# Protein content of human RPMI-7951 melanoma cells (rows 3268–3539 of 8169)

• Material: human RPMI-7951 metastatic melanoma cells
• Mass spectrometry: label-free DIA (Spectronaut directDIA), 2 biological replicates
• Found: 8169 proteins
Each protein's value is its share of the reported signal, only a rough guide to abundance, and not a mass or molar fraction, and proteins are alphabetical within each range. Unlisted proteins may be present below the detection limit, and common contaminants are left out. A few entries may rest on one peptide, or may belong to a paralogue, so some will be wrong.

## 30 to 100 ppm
• AAMDC
• ABCB6
• ABCC1
• ACAD8
• ACADSB
• ACBD5
• ACYP1
• AFDN
• AKAP8
• AKAP9
• ANAPC7
• ANKRD28
• APOBEC3B
• ARFGEF1
• ARID1B
• ARIH1
• ATP6AP1
• ATP6V0A1
• ATPAF2
• ATXN2
• BICD2
• BMS1
• BRCC3
• C4BPA
• C8orf82
• C9orf78
• CARMIL2
• CARS2
• CASK
• CBLL1
• CBX1
• CCDC51
• CEBPE
• CHCHD1
• CHCHD4
• CHD8
• CIP2A
• CLEC16A
• CMBL
• CMTM6
• CNOT2
• CNOT3
• COG4
• COG8
• COIL
• COL7A1
• COMMD2
• COMMD3
• CPQ
• CST3
• CWC22
• CYP2S1
• DCUN1D5
• DDAH1
• DDI2
• DDX10
• DERA
• DHODH
• DHPS
• DHX30
• DNAAF5
• DNAJB2
• DNAJB4
• DNAJB6
• DNMT1
• DOCK9
• DPP9
• DST
• DUS3L
• DUSP12
• EARS2
• EBP
• ECSIT
• EHBP1L1
• EIF2AK4
• EIF2D
• ELAC2
• ENAH
• ERBIN
• ERGIC2
• FAM107B
• FAM219A
• FECH
• FERMT1
• FITM2
• FNBP4
• FNDC3B
• FOXK2
• FRG1
• GABPA
• GDPGP1
• GLUL
• GMPR2
• GNPNAT1
• GPD1L
• GPRIN1
• GUSB
• H1-1
• H2AX
• HAX1
• HEATR3
• HOMER3
• HPF1
• HRAS
• HSPA13
• IFI27L2
• IL16
• INPP4B
• INTS4
• INTS5
• ISOC1
• ITGB3
• KDM3B
• L3HYPDH
• LAMB2
• LCMT1
• LYRM2
• MAN2A1
• MAP2K6
• MAP7
• MAP7D1
• MCMBP
• MDP1
• MEAF6
• MEAK7
• METTL1
• MFAP1
• MFN2
• MGAT1
• MINPP1
• MKI67
• MMAB
• MMP2
• MON2
• MRPL20
• MRPL54
• MTIF2
• MYL9
• NAA25
• NAGLU
• NAT14
• NCAPG2
• NCBP3
• NCKIPSD
• NDC1
• NDUFAF7
• NDUFB7
• NEDD4
• NELFA
• NEXN
• NFYC
• NLE1
• NMD3
• NME2P1
• NOC3L
• NOL3
• NR4A3
• NSUN4
• NT5C2
• OSBPL2
• PAXX
• PDCL3
• PDGFRB
• PDLIM2
• PHPT1
• PIGS
• PIGU
• PIK3R4
• PIR
• PKN1
• PLD2
• PLEKHA5
• PLGRKT
• PLPP2
• PLXNB2
• POLD4
• POLR2M
• POLR3F
• PPOX
• PPP2R5C
• PPWD1
• PTBP2
• PTGR1
• PTPN12
• PUM3
• PWP1
• QPCTL
• QSOX2
• RAB12
• RAB5B
• RAB9A
• RAP2B
• RAPH1
• RBMS2
• RCOR3
• RETREG3
• RHOT1
• RIDA
• RIF1
• RPAP3
• RPS19BP1
• RRAS2
• RTN2
• RUNX2
• SAAL1
• SCFD2
• SDHD
• SH3PXD2B
• SIL1
• SKIC3
• SLC12A4
• SLC4A7
• SMAP1
• SMARCA1
• SMARCD1
• SNAPIN
• SNX17
• SNX7
• SOX5
• SPAG7
• SPC24
• SRA1
• SRP19
• SSH1
• STEAP3
• STRA6
• STRN3
• STX6
• STXBP6
• SUN1
• SYNGR2
• SZRD1
• TACC3
• TANC1
• TANGO2
• TBC1D5
• TBCE
• TCIRG1
• TERF2IP
• TJP2
• TK2
• TMEM70
• TOM1L2
• TOP2A
• TOX4
• TP53RK
• TRIP11
• TRMT1
• TSEN15
• TSR2
• TTC12
• TTC4
• TXN2
• UBE2A
• UBE2G2
• UBE2Q1
• UBR7
• UFC1
• UFSP2
• UQCR11
• URM1
• USP15
• USP4
• USP8
• VPS16
• WAPL
• WDHD1
• WDR11
• WDR70
• XPO4
• ZNF428
• ZNF622